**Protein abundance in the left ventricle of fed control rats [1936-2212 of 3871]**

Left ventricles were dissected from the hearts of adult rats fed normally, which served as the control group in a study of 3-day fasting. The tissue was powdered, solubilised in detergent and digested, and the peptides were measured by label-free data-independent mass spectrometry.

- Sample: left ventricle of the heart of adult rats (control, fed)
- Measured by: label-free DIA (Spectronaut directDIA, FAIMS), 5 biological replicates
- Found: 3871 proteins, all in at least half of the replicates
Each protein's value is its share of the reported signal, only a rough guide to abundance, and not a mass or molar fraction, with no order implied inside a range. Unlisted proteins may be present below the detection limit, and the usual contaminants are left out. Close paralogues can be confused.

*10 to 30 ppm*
- A0A0G2JZD1
- A0A0G2K9G3
- Abcb10 – ATP-binding cassette sub-family B member 10, mitochondrial
- Abhd18 – Protein ABHD18
- Acbd3 – Golgi resident protein GCP60
- Acot7 – Cytosolic acyl coenzyme A thioester hydrolase
- Actl6a – Actin-like protein 6A
- Adprs – ADP-ribosylhydrolase ARH3
- Ago2 – Protein argonaute-2
- Aimp2 – Aminoacyl tRNA synthase complex-interacting multifunctional protein 2
- Akt1 – RAC-alpha serine/threonine-protein kinase
- Akt2 – RAC-beta serine/threonine-protein kinase
- Amacr – Alpha-methylacyl-CoA racemase
- Apcs – Serum amyloid P-component
- Api5 – Apoptosis inhibitor 5
- Arf4 – ADP-ribosylation factor 4
- Asb2 – Ankyrin repeat and SOCS box protein 2
- Asph – Aspartate-beta-hydroxylase
- Asrgl1 – Isoaspartyl peptidase/L-asparaginase
- Atp6v1b2 – V-type proton ATPase subunit B, brain isoform
- Atp6v1f – V-type proton ATPase subunit F
- Atpaf1 – ATP synthase mitochondrial F1 complex assembly factor 1
- B2RZ74
- B2RZB5
- B5DF57
- Bles03 – UPF0696 protein C11orf68 homolog
- Bola2 – BolA-like protein 2
- C8b – Complement component C8 beta chain
- Ca14 – carbonic anhydrase
- Camk2g – Calcium/calmodulin-dependent protein kinase type II subunit gamma
- Card19 – Caspase recruitment domain family, member 19
- Ccdc127 – Coiled-coil domain-containing protein 127
- Ccs – Copper chaperone for superoxide dismutase
- Chchd4 – Mitochondrial intermembrane space import and assembly protein 40
- Chmp2b – Charged multivesicular body protein 2B
- Ciao3 – Cytosolic iron-sulfur assembly component 3
- Ckmt1 – Creatine kinase U-type, mitochondrial
- Clic5 – Chloride intracellular channel protein 5
- Coa7 – Cytochrome c oxidase assembly factor 7
- Cobll1 – Cordon-bleu WH2 repeat protein-like 1
- Col6a6 – Collagen type VI alpha 6 chain
- Copg1 – Coatomer subunit gamma-1
- Cops3 – COP9 signalosome complex subunit 3
- Cops8 – COP9 signalosome complex subunit 8
- Cpne1 – Copine-1
- Cpped1 – Serine/threonine-protein phosphatase CPPED1
- Csnk1a1 – Casein kinase I isoform alpha
- Ctps1 – CTP synthase
- Cul2 – Cullin 2
- Cul3 – Cullin-3
- Cyp27a1 – Sterol 26-hydroxylase, mitochondrial
- Cyth1 – Cytohesin-1
- D3ZS75
- D4A465
- D4A746
- Dars2 – Aspartate--tRNA ligase, mitochondrial
- Dcaf11 – DDB1- and CUL4-associated factor 11
- Dcps – m7GpppX diphosphatase
- Denr – Density-regulated protein
- Dhrs7 – Dehydrogenase/reductase 7
- Dhx15 – RNA helicase
- Dmpk – non-specific serine/threonine protein kinase
- Dnajb11 – DnaJ homolog subfamily B member 11
- Drg1 – Developmentally-regulated GTP-binding protein 1
- Dsc2 – Desmocollin 2
- Dut – Deoxyuridine 5'-triphosphate nucleotidohydrolase
- Efhd2 – EF-hand domain-containing protein D2
- Ehbp1l1 – EH domain binding protein 1-like 1
- Eif2d – Eukaryotic translation initiation factor 2D
- Elavl1 – ELAV-like protein 1
- Eln – Elastin
- Elp1 – Elongator complex protein 1
- Elp3 – Elongator complex protein 3
- Emc1 – ER membrane protein complex subunit 1
- Emc3 – ER membrane protein complex subunit 3
- Enah – Protein enabled homolog
- Enoph1 – Enolase-phosphatase E1
- F12 – Coagulation factor XII
- F1LQH9
- F1LT58
- F1M195
- F1MAC0
- Fdps – Farnesyl pyrophosphate synthase
- Fn3k – protein-ribulosamine 3-kinase
- G3bp2 – Ras GTPase-activating protein-binding protein 2
- Galt – Galactose-1-phosphate uridylyltransferase
- Gbp1 – Guanylate binding protein 1
- Gclm – Glutamate--cysteine ligase regulatory subunit
- Gcn1 – Stalled ribosome sensor GCN1
- Git1 – ARF GTPase-activating protein GIT1
- Glg1 – Golgi apparatus protein 1
- Grhpr – Glyoxylate reductase/hydroxypyruvate reductase
- Gss – Glutathione synthetase
- Hdac1l – Histone deacetylase 1
- Hdgfl3 – Hepatoma-derived growth factor-related protein 3
- Herc4 – Probable E3 ubiquitin-protein ligase HERC4
- Hint3 – Adenosine 5'-monophosphoramidase HINT3
- Hip1r – Huntingtin interacting protein 1 related
- Hist3h2ba – Histone H2B
- Hmbs – Porphobilinogen deaminase
- Ist1 – IST1 homolog
- Itga5 – Integrin subunit alpha 5
- Ktn1 – Kinectin 1
- Lamp2 – Lysosome-associated membrane glycoprotein 2
- Lamtor1 – Ragulator complex protein LAMTOR1
- Lamtor4 – Ragulator complex protein LAMTOR4
- Lars1 – Leucine--tRNA ligase, cytoplasmic
- Lpcat3 – Lysophospholipid acyltransferase 5
- Lpl – Lipoprotein lipase
- M0R7E6
- M0RDY2
- Macf1 – Microtubule-actin cross-linking factor 1
- Magoh – Protein mago nashi homolog
- Man2c1 – Alpha-mannosidase 2C1
- Map6 – Microtubule-associated protein 6
- Mecp2 – Methyl-CpG-binding protein 2
- Mlf2 – Myeloid leukemia factor 2
- Mrpl1 – Large ribosomal subunit protein uL1m
- Mrpl16 – Large ribosomal subunit protein uL16m
- Mrpl23 – Large ribosomal subunit protein uL23m
- Mrpl28 – Large ribosomal subunit protein bL28m
- Mrpl3 – Large ribosomal subunit protein uL3m
- Mrpl34 – Large ribosomal subunit protein bL34m
- Mrpl39 – Large ribosomal subunit protein mL39
- Mrpl52 – Large ribosomal subunit protein mL52
- Mrps15 – Small ribosomal subunit protein uS15m
- Mrps31 – Small ribosomal subunit protein mS31
- Mtarc2 – Mitochondrial amidoxime reducing component 2
- Myg1 – MYG1 exonuclease
- Myo1b – Unconventional myosin-Ib
- Myom3 – Myomesin-3
- Nae1 – NEDD8-activating enzyme E1 regulatory subunit
- Nans – N-acetylneuraminate-9-phosphate synthase
- Nars2 – asparagine--tRNA ligase
- Ndrg4 – Protein NDRG4
- Nenf – Neudesin
- Neu3 – Sialidase-3
- Nomo1 – Nodal modulator 1
- Nrp1 – Neuropilin-1
- Nubpl – Iron-sulfur cluster transfer protein NUBPL
- Oga – Protein O-GlcNAcase
- Osbpl1a – Oxysterol-binding protein-related protein 1
- Oxnad1 – Oxidoreductase NAD-binding domain-containing protein 1
- Oxsr1 – Serine/threonine-protein kinase OSR1
- Paip1 – Polyadenylate-binding protein-interacting protein 1
- Pam16 – Presequence translocase associated motor 16
- Parl – Presenilin-associated rhomboid-like protein, mitochondrial
- Parp1 – Poly [ADP-ribose] polymerase 1
- Pars2 – Probable proline--tRNA ligase, mitochondrial
- Parva – Alpha-parvin
- Pdlim3 – PDZ and LIM domain protein 3
- Pglyrp2 – Peptidoglycan recognition protein 2
- Picalm – Phosphatidylinositol-binding clathrin assembly protein
- Pisd – Phosphatidylserine decarboxylase proenzyme, mitochondrial
- Plin5 – Perilipin-5
- Pnpla8 – Calcium-independent phospholipase A2-gamma
- Ppfibp1 – PPFIA binding protein 1
- Ppp1r12c – Protein phosphatase 1 regulatory subunit
- Ppp1r3a – Protein phosphatase 1, regulatory subunit 3A
- Ppp5c – Serine/threonine-protein phosphatase 5
- Prkag2 – Protein kinase AMP-activated non-catalytic subunit gamma 2
- Prmt1 – Protein arginine N-methyltransferase 1
- Prmt5 – Protein arginine N-methyltransferase 5
- Prph – Peripherin
- Purb – Transcriptional regulator protein Pur-beta
- Pycard – PYD and CARD domain containing
- Q4QQS7
- Q5M860
- Q5RJK6
- Q5U2U3
- Q6AY58
- Qrsl1 – Glutamyl-tRNA(Gln) amidotransferase subunit A, mitochondrial
- Rab10 – Ras-related protein Rab-10
- Rab11fip5 – Rab11 family-interacting protein 5
- Rab3a – Ras-related protein Rab-3A
- Rab5b – small monomeric GTPase
- Rab5c – small monomeric GTPase
- Rabggtb – Geranylgeranyl transferase type-2 subunit beta
- Rap1gap2 – RAP1 GTPase activating protein 2
- Rap2b – Ras-related protein Rap-2b
- Rasip1 – Ras-interacting protein 1
- Rbm14 – RNA-binding protein 14
- Rbm8a – RNA-binding protein 8A
- Rbms2 – RNA binding motif, single stranded interacting protein 2
- Rbp1 – Retinol-binding protein 1
- Rdh14 – Retinol dehydrogenase 14
- Retsat – All-trans-retinol 13,14-reductase
- Rheb – GTP-binding protein Rheb
- Rnps1 – RNA-binding protein with serine-rich domain 1
- Romo1 – Reactive oxygen species modulator 1
- Rpia – Ribose-5-phosphate isomerase
- Rpl19 – Large ribosomal subunit protein eL19
- Rpl37a – Large ribosomal subunit protein eL43
- Rragc – Ras-related GTP-binding protein
- Rwdd4 – RWD domain-containing protein 4
- Safb – Scaffold attachment factor B1
- Scarb2 – Lysosome membrane protein 2
- Sdhaf2 – Succinate dehydrogenase assembly factor 2, mitochondrial
- Sec11a – Signal peptidase complex catalytic subunit SEC11A
- Selenop – Selenoprotein P
- Septin2 – Septin-2
- Slc12a2 – Solute carrier family 12 member 2
- Slc25a15 – Mitochondrial ornithine transporter 1
- Slk – STE20-like serine/threonine-protein kinase
- Smtn – Smoothelin
- Snrpa1 – Small nuclear ribonucleoprotein polypeptide A'
- Snu13 – NHP2-like protein 1
- Snx5 – Sorting nexin-5
- Spg7 – Mitochondrial inner membrane m-AAA protease component paraplegin
- Stmn1 – Stathmin
- Stx12 – Syntaxin-12
- Stx4 – Syntaxin-4
- Stxbp1 – Syntaxin-binding protein 1
- Sugt1 – Protein SGT1 homolog
- Sun2 – Sad1 and UNC84 domain containing 2
- Tacc2 – Transforming, acidic coiled-coil containing protein 2
- Thnsl1 – Threonine synthase-like 1
- Tmed4 – Transmembrane p24 trafficking protein 4
- Tmed7 – Transmembrane emp24 domain-containing protein 7
- Tmem177 – Transmembrane protein 177
- Tmem43 – Transmembrane protein 43
- Tmod4 – Tropomodulin 4
- Tpm2 – Tropomyosin beta chain
- Trappc1 – Trafficking protein particle complex subunit 1
- Trim25 – E3 ubiquitin/ISG15 ligase TRIM25
- Tstd3 – Thiosulfate sulfurtransferase like domain containing 3
- Twf1 – Twinfilin-1
- Txndc17 – Thioredoxin domain-containing protein 17
- Ubqln1 – Ubiquilin-1
- Uchl3 – Ubiquitin carboxyl-terminal hydrolase isozyme L3
- Upp1 – Uridine phosphorylase
- Usp47 – Ubiquitin carboxyl-terminal hydrolase 47
- Vasp – Vasodilator-stimulated phosphoprotein
- Vcan – Versican core protein
- Vps26b – VPS26 retromer complex component B
- Vps28 – Vacuolar protein sorting-associated protein 28 homolog
- Vps4b – vesicle-fusing ATPase
- Vps51 – Vacuolar protein sorting-associated protein 51 homolog
- Wbp2 – WW domain-binding protein 2

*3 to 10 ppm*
- Aldh3a1 – Aldehyde dehydrogenase, dimeric NADP-preferring
- Atp2b1 – Plasma membrane calcium-transporting ATPase 1
- B0BN68
- B1H282
- Carnmt1 – Carnosine N-methyltransferase
- Cma1 – Chymase
- Cmpk2 – UMP-CMP kinase 2, mitochondrial
- Csnk2a1 – Casein kinase II subunit alpha
- D3ZYL4
- D4A2D8
- D4A7F2
- Dad1 – Dolichyl-diphosphooligosaccharide--protein glycosyltransferase subunit DAD1
- Emb – Embigin
- Esyt1 – Extended synaptotagmin-1
- F7FDM3
- Fbxo6 – F-box only protein 6
- Flii – Protein flightless-1 homolog
- Gtpbp1 – GTP-binding protein 1
- Gtpbp3 – 5-taurinomethyluridine-[tRNA] synthase subunit GTPB3, mitochondrial
- Kif1c – Kinesin-like protein KIF1C
- Klc4 – Kinesin light chain 4
- Lbr – Delta(14)-sterol reductase LBR
- Mars1 – Methionine--tRNA ligase, cytoplasmic
- Naxd – ATP-dependent (S)-NAD(P)H-hydrate dehydratase
- Ncln – BOS complex subunit NCLN
- Nop56 – Nucleolar protein 56
- Pcyt1a – Choline-phosphate cytidylyltransferase A
- Pdcd10 – Programmed cell death protein 10
- Ppp3r1 – Calcineurin subunit B type 1
- Pxn – Paxillin
- Rdh13 – NADP-retinol dehydrogenase
- Rhog – Rho-related GTP-binding protein RhoG
- Sbds – Ribosome maturation protein SBDS
- Sh3glb2 – Endophilin-B2
- Ssb – Lupus La protein homolog
- Uap1 – UDP-N-acetylglucosamine pyrophosphorylase 1
- Wasl – Actin nucleation-promoting factor WASL
- Wdr77 – Methylosome protein WDR77